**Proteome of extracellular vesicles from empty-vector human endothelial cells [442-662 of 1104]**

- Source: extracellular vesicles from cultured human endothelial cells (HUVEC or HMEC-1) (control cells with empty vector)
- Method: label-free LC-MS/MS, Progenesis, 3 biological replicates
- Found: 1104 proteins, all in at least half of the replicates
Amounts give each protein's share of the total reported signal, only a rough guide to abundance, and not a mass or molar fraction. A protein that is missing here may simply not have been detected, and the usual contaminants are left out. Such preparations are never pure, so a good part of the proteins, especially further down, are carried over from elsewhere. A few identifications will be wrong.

| Rank | Gene name | Protein | Share (%) |
| --- | --- | --- | --- |
| 442 | IARS1 | Isoleucine--tRNA ligase, cytoplasmic | 0.026 |
| 443 | IFITM3/IFITM1 | Interferon-induced transmembrane protein 3 | 0.025 |
| 444 | CSE1L | Exportin-2 | 0.025 |
| 445 | LAMP2 | Lysosome-associated membrane glycoprotein 2 | 0.025 |
| 446 | YWHAQ | 14-3-3 protein theta | 0.025 |
| 447 | TMBIM1 | Protein lifeguard 3 | 0.025 |
| 448 | NANS | N-acetylneuraminate-9-phosphate synthase | 0.025 |
| 449 | KCTD12/KCTD8 | BTB/POZ domain-containing protein KCTD12 | 0.025 |
| 450 | FKBP1A | Peptidyl-prolyl cis-trans isomerase FKBP1A | 0.025 |
| 451 | CD47 | Leukocyte surface antigen CD47 | 0.025 |
| 452 | RUVBL2 | RuvB-like 2 | 0.024 |
| 453 | DNAJA4 | DnaJ homolog subfamily A member 4 | 0.024 |
| 454 | VPS4A | Vacuolar protein sorting-associated protein 4A | 0.024 |
| 455 | TSPAN6 | Tetraspanin-6 | 0.024 |
| 456 | SEPTIN7/SEPTIN14 | Septin-7 | 0.023 |
| 457 | GARS1 | Glycine--tRNA ligase | 0.023 |
| 458 | SERINC3 | Serine incorporator 3 | 0.023 |
| 459 | TXN | Thioredoxin | 0.023 |
| 460 | DPP4 | Dipeptidyl peptidase 4 | 0.023 |
| 461 | LAP3 | Cytosol aminopeptidase | 0.023 |
| 462 | ITGA4 | Integrin alpha-4 | 0.023 |
| 463 | DNASE1L1 | Deoxyribonuclease-1-like 1 | 0.023 |
| 464 | COPS6 | COP9 signalosome complex subunit 6 | 0.023 |
| 465 | EIF3B | Eukaryotic translation initiation factor 3 subunit B | 0.023 |
| 466 | GNAS/GNAL | Guanine nucleotide-binding protein G(s) subunit alpha isoforms short | 0.023 |
| 467 | PFKL | ATP-dependent 6-phosphofructokinase, liver type | 0.023 |
| 468 | MMP2 | 72 kDa type IV collagenase | 0.023 |
| 469 | DNPEP | Aspartyl aminopeptidase | 0.023 |
| 470 | COPS4 | COP9 signalosome complex subunit 4 | 0.023 |
| 471 | ECSCR | Endothelial cell-specific chemotaxis regulator | 0.023 |
| 472 | NAP1L4 | Nucleosome assembly protein 1-like 4 | 0.023 |
| 473 | DYSF | Dysferlin | 0.023 |
| 474 | SNRNP200 | U5 small nuclear ribonucleoprotein 200 kDa helicase | 0.023 |
| 475 | YWHAH/SFN | 14-3-3 protein eta | 0.022 |
| 476 | ARPC3 | Actin-related protein 2/3 complex subunit 3 | 0.022 |
| 477 | AP2M1 | AP-2 complex subunit mu | 0.022 |
| 478 | SF3B1 | Splicing factor 3B subunit 1 | 0.022 |
| 479 | NIBAN2 | Protein Niban 2 | 0.022 |
| 480 | CLDN11 | Claudin-11 | 0.022 |
| 481 | PTBP1/PTBP3 | Polypyrimidine tract-binding protein 1 | 0.022 |
| 482 | UGP2 | UTP--glucose-1-phosphate uridylyltransferase | 0.022 |
| 483 | RHOG | Rho-related GTP-binding protein RhoG | 0.022 |
| 484 | DIP2B/DIP2A | Disco-interacting protein 2 homolog B | 0.022 |
| 485 | YWHAG | 14-3-3 protein gamma | 0.022 |
| 486 | RARS1 | Arginine--tRNA ligase, cytoplasmic | 0.022 |
| 487 | MYADM | Myeloid-associated differentiation marker | 0.022 |
| 488 | CTNND1 | Catenin delta-1 | 0.022 |
| 489 | SUB1 | Activated RNA polymerase II transcriptional coactivator p15 | 0.022 |
| 490 | LMNA | Prelamin-A/C | 0.022 |
| 491 | CRIP2 | Cysteine-rich protein 2 | 0.022 |
| 492 | SPTBN1 | Spectrin beta chain, non-erythrocytic 1 | 0.022 |
| 493 | RRM1 | Ribonucleoside-diphosphate reductase large subunit | 0.022 |
| 494 | ALDH16A1 | Aldehyde dehydrogenase family 16 member A1 | 0.022 |
| 495 | TCN2 | Transcobalamin-2 | 0.021 |
| 496 | RPA1 | Replication protein A 70 kDa DNA-binding subunit | 0.021 |
| 497 | NHERF2 | Na(+)/H(+) exchange regulatory cofactor NHE-RF2 | 0.021 |
| 498 | CTNNB1 | Catenin beta-1 | 0.021 |
| 499 | C3 | Complement C3 | 0.021 |
| 500 | SLC44A1 | Choline transporter-like protein 1 | 0.021 |
| 501 | CS | Citrate synthase, mitochondrial | 0.021 |
| 502 | FLOT2 | Flotillin-2 | 0.021 |
| 503 | MCM2 | DNA replication licensing factor MCM2 | 0.021 |
| 504 | ENO3 | Beta-enolase | 0.021 |
| 505 | TXNRD1/TXNRD2 | Thioredoxin reductase 1, cytoplasmic | 0.021 |
| 506 | TAGLN2 | Transgelin-2 | 0.021 |
| 507 | CCDC80 | Coiled-coil domain-containing protein 80 | 0.021 |
| 508 | GJC1 | Gap junction gamma-1 protein | 0.021 |
| 509 | HNRNPA2B1 | Heterogeneous nuclear ribonucleoproteins A2/B1 | 0.02 |
| 510 | RAB35 | Ras-related protein Rab-35 | 0.02 |
| 511 | CHMP2A | Charged multivesicular body protein 2a | 0.02 |
| 512 | YKT6 | Synaptobrevin homolog YKT6 | 0.02 |
| 513 | CD34 | Hematopoietic progenitor cell antigen CD34 | 0.02 |
| 514 | IGSF8 | Immunoglobulin superfamily member 8 | 0.02 |
| 515 | HTRA1 | Serine protease HTRA1 | 0.02 |
| 516 | NHERF1 | Na(+)/H(+) exchange regulatory cofactor NHE-RF1 | 0.02 |
| 517 | FH | Fumarate hydratase, mitochondrial | 0.02 |
| 518 | COPB1 | Coatomer subunit beta | 0.02 |
| 519 | TPP1 | Tripeptidyl-peptidase 1 | 0.02 |
| 520 | WASF2 | Actin-binding protein WASF2 | 0.02 |
| 521 | PRDX2 | Peroxiredoxin-2 | 0.02 |
| 522 | RAB14 | Ras-related protein Rab-14 | 0.019 |
| 523 | GNB4 | Guanine nucleotide-binding protein subunit beta-4 | 0.019 |
| 524 | TUBG2 | Tubulin gamma-2 chain | 0.019 |
| 525 | CPNE1 | Copine-1 | 0.019 |
| 526 | KPNA2 | Importin subunit alpha-1 | 0.019 |
| 527 | LARS1 | Leucine--tRNA ligase, cytoplasmic | 0.019 |
| 528 | MARS1 | Methionine--tRNA ligase, cytoplasmic | 0.019 |
| 529 | AGTRAP | Type-1 angiotensin II receptor-associated protein | 0.019 |
| 530 | ARL6IP5 | PRA1 family protein 3 | 0.019 |
| 531 | SF3A3 | Splicing factor 3A subunit 3 | 0.019 |
| 532 | HNRNPK | Heterogeneous nuclear ribonucleoprotein K | 0.019 |
| 533 | EIF5A/EIF5AL1 | Eukaryotic translation initiation factor 5A-1 | 0.019 |
| 534 | PARP1 | Poly [ADP-ribose] polymerase 1 | 0.019 |
| 535 | FTH1 | Ferritin heavy chain | 0.019 |
| 536 | EIF3D | Eukaryotic translation initiation factor 3 subunit D | 0.019 |
| 537 | SNAP23 | Synaptosomal-associated protein 23 | 0.019 |
| 538 | VPS4B/FIGNL1 | Vacuolar protein sorting-associated protein 4B | 0.018 |
| 539 | SCAMP3 | Secretory carrier-associated membrane protein 3 | 0.018 |
| 540 | HMGB1/HMGB1P1 | High mobility group protein B1 | 0.018 |
| 541 | SLIT2/SLIT1 | Slit homolog 2 protein | 0.018 |
| 542 | ADGRL4 | Adhesion G protein-coupled receptor L4 | 0.018 |
| 543 | DDB2 | DNA damage-binding protein 2 | 0.018 |
| 544 | MAP4K4 | Mitogen-activated protein kinase kinase kinase kinase 4 | 0.018 |
| 545 | CAND1 | Cullin-associated NEDD8-dissociated protein 1 | 0.018 |
| 546 | SERINC1 | Serine incorporator 1 | 0.018 |
| 547 | ITGB3 | Integrin beta-3 | 0.018 |
| 548 | CTSD | Cathepsin D | 0.018 |
| 549 | KLHL15 | Kelch-like protein 15 | 0.018 |
| 550 | CDK1 | Cyclin-dependent kinase 1 | 0.018 |
| 551 | COL5A1 | Collagen alpha-1(V) chain | 0.018 |
| 552 | IPO7 | Importin-7 | 0.018 |
| 553 | PURA/SLC32A1 | Transcriptional activator protein Pur-alpha | 0.017 |
| 554 | BROX | BRO1 domain-containing protein BROX | 0.017 |
| 555 | CPNE8/CPNE9 | Copine-8 | 0.017 |
| 556 | MMP14 | Matrix metalloproteinase-14 | 0.017 |
| 557 | SH3BGRL3 | SH3 domain-binding glutamic acid-rich-like protein 3 | 0.017 |
| 558 | GNAQ | Guanine nucleotide-binding protein G(q) subunit alpha | 0.017 |
| 559 | CAVIN2 | Caveolae-associated protein 2 | 0.017 |
| 560 | YES1/FYN/HCK/… | Tyrosine-protein kinase Yes | 0.017 |
| 561 | CCN1 | CCN family member 1 | 0.017 |
| 562 | CTSB | Cathepsin B | 0.017 |
| 563 | PPP2R1A/PPP2R1B | Serine/threonine-protein phosphatase 2A 65 kDa regulatory subunit A alpha isoform | 0.017 |
| 564 | APOE | Apolipoprotein E | 0.017 |
| 565 | COPG1/COPG2 | Coatomer subunit gamma-1 | 0.017 |
| 566 | KIRREL1 | Kin of IRRE-like protein 1 | 0.016 |
| 567 | EIF4A3 | Eukaryotic initiation factor 4A-III | 0.016 |
| 568 | PNP | Purine nucleoside phosphorylase | 0.016 |
| 569 | TGFB1 | Transforming growth factor beta-1 proprotein | 0.016 |
| 570 | CDH5 | Cadherin-5 | 0.016 |
| 571 | ATP2B4/ATP2B1 | Plasma membrane calcium-transporting ATPase 4 | 0.016 |
| 572 | SCAMP2 | Secretory carrier-associated membrane protein 2 | 0.016 |
| 573 | RSU1 | Ras suppressor protein 1 | 0.016 |
| 574 | CORO1C | Coronin-1C | 0.016 |
| 575 | DYNC1I2 | Cytoplasmic dynein 1 intermediate chain 2 | 0.016 |
| 576 | AHCY | Adenosylhomocysteinase | 0.016 |
| 577 | GPRC5B | G-protein coupled receptor family C group 5 member B | 0.016 |
| 578 | M6PR | Cation-dependent mannose-6-phosphate receptor | 0.016 |
| 579 | VPS35 | Vacuolar protein sorting-associated protein 35 | 0.016 |
| 580 | TGFBI | Transforming growth factor-beta-induced protein ig-h3 | 0.016 |
| 581 | PRKDC | DNA-dependent protein kinase catalytic subunit | 0.016 |
| 582 | PLEC | Plectin | 0.015 |
| 583 | PLXND1/PLXNB2 | Plexin-D1 | 0.015 |
| 584 | HEXB | Beta-hexosaminidase subunit beta | 0.015 |
| 585 | SLC16A1 | Monocarboxylate transporter 1 | 0.015 |
| 586 | IPO5 | Importin-5 | 0.015 |
| 587 | FTL | Ferritin light chain | 0.015 |
| 588 | RPL38 | Large ribosomal subunit protein eL38 | 0.015 |
| 589 | RECQL | ATP-dependent DNA helicase Q1 | 0.015 |
| 590 | DYNC1LI1 | Cytoplasmic dynein 1 light intermediate chain 1 | 0.015 |
| 591 | CLEC14A | C-type lectin domain family 14 member A | 0.015 |
| 592 | PSME2 | Proteasome activator complex subunit 2 | 0.015 |
| 593 | RPS27L/RPS27 | Ribosomal protein eS27-like | 0.015 |
| 594 | ATP6V1B2/ATP6V1B1 | V-type proton ATPase subunit B, brain isoform | 0.015 |
| 595 | RPL36AL/RPL36A | Ribosomal protein eL42-like | 0.015 |
| 596 | AP2S1 | AP-2 complex subunit sigma | 0.015 |
| 597 | IMPDH2 | Inosine-5'-monophosphate dehydrogenase 2 | 0.015 |
| 598 | FERMT2/FERMT1 | Fermitin family homolog 2 | 0.015 |
| 599 | TNXB | Tenascin-X | 0.014 |
| 600 | P4HB | Protein disulfide-isomerase | 0.014 |
| 601 | ATL3/ATL2 | Atlastin-3 | 0.014 |
| 602 | AARS1 | Alanine--tRNA ligase, cytoplasmic | 0.014 |
| 603 | COPS5 | COP9 signalosome complex subunit 5 | 0.014 |
| 604 | B2M | Beta-2-microglobulin | 0.014 |
| 605 | NAMPT | Nicotinamide phosphoribosyltransferase | 0.014 |
| 606 | MRC1 | Macrophage mannose receptor 1 | 0.014 |
| 607 | SFPQ | Splicing factor, proline- and glutamine-rich | 0.014 |
| 608 | CYB5B | Cytochrome b5 type B | 0.014 |
| 609 | EIF3I | Eukaryotic translation initiation factor 3 subunit I | 0.014 |
| 610 | VTA1 | Vacuolar protein sorting-associated protein VTA1 homolog | 0.014 |
| 611 | KDELR2/KDELR3 | ER lumen protein-retaining receptor 2 | 0.014 |
| 612 | TPM3/TPM1 | Tropomyosin alpha-3 chain | 0.014 |
| 613 | SLC1A4 | Neutral amino acid transporter A | 0.014 |
| 614 | EXT1 | Exostosin-1 | 0.014 |
| 615 | SNRPF | Small nuclear ribonucleoprotein F | 0.013 |
| 616 | PABPC1/PABPC3/PABPC1L/… | Polyadenylate-binding protein 1 | 0.013 |
| 617 | HYAL2 | Hyaluronidase-2 | 0.013 |
| 618 | GNPDA1/GNPDA2 | Glucosamine-6-phosphate deaminase 1 | 0.013 |
| 619 | TSPAN15 | Tetraspanin-15 | 0.013 |
| 620 | GNG12 | Guanine nucleotide-binding protein G(I)/G(S)/G(O) subunit gamma-12 | 0.013 |
| 621 | CYB5R3 | NADH-cytochrome b5 reductase 3 | 0.013 |
| 622 | PPP2R2A/PPP2R2D/PPP2R2B | Serine/threonine-protein phosphatase 2A 55 kDa regulatory subunit B alpha isoform | 0.013 |
| 623 | ARPC1A | Actin-related protein 2/3 complex subunit 1A | 0.013 |
| 624 | RAB10/RAB3D | Ras-related protein Rab-10 | 0.013 |
| 625 | TOP1/TOP1MT | DNA topoisomerase 1 | 0.013 |
| 626 | SLC38A2 | Sodium-coupled neutral amino acid symporter 2 | 0.013 |
| 627 | PYGB | Glycogen phosphorylase, brain form | 0.013 |
| 628 | PRDX6 | Peroxiredoxin-6 | 0.013 |
| 629 | GLO1 | Lactoylglutathione lyase | 0.013 |
| 630 | EXT2 | Exostosin-2 | 0.013 |
| 631 | HNRNPD/HNRNPDL | Heterogeneous nuclear ribonucleoprotein D0 | 0.013 |
| 632 | RTCB | RNA-splicing ligase RtcB homolog | 0.013 |
| 633 | ADGRE5 | Adhesion G protein-coupled receptor E5 | 0.013 |
| 634 | RPA2 | Replication protein A 32 kDa subunit | 0.013 |
| 635 | PLAUR | Urokinase plasminogen activator surface receptor | 0.013 |
| 636 | GGH | Gamma-glutamyl hydrolase | 0.013 |
| 637 | S100A13 | Protein S100-A13 | 0.013 |
| 638 | TRA2B | Transformer-2 protein homolog beta | 0.013 |
| 639 | HSPA4 | Heat shock 70 kDa protein 4 | 0.013 |
| 640 | RTRAF | RNA transcription, translation and transport factor protein | 0.013 |
| 641 | FARSA | Phenylalanine--tRNA ligase alpha subunit | 0.013 |
| 642 | ATP6V1A | V-type proton ATPase catalytic subunit A | 0.013 |
| 643 | TFRC | Transferrin receptor protein 1 | 0.013 |
| 644 | EIF2S3/EIF2S3B | Eukaryotic translation initiation factor 2 subunit 3 | 0.013 |
| 645 | TPM4/TPM2 | Tropomyosin alpha-4 chain | 0.012 |
| 646 | VARS1 | Valine--tRNA ligase | 0.012 |
| 647 | ST13P4/ST13P5 | Putative protein FAM10A4 | 0.012 |
| 648 | ILF3 | Interleukin enhancer-binding factor 3 | 0.012 |
| 649 | IGFBP7 | Insulin-like growth factor-binding protein 7 | 0.012 |
| 650 | DHX15 | ATP-dependent RNA helicase DHX15 | 0.012 |
| 651 | SHMT2 | Serine hydroxymethyltransferase, mitochondrial | 0.012 |
| 652 | ARPC5 | Actin-related protein 2/3 complex subunit 5 | 0.012 |
| 653 | ACO1 | Cytoplasmic aconitate hydratase | 0.012 |
| 654 | LRRC32 | Transforming growth factor beta activator LRRC32 | 0.012 |
| 655 | PHF5A | PHD finger-like domain-containing protein 5A | 0.012 |
| 656 | ABCE1 | ATP-binding cassette sub-family E member 1 | 0.012 |
| 657 | GLMP | Glycosylated lysosomal membrane protein | 0.012 |
| 658 | GNAI3 | Guanine nucleotide-binding protein G(i) subunit alpha-3 | 0.012 |
| 659 | MDH1 | Malate dehydrogenase, cytoplasmic | 0.012 |
| 660 | RAB1A | Ras-related protein Rab-1A | 0.012 |
| 661 | EPHB2/EPHB1/EPHA7 | Ephrin type-B receptor 2 | 0.012 |
| 662 | EFNB1 | Ephrin-B1 | 0.012 |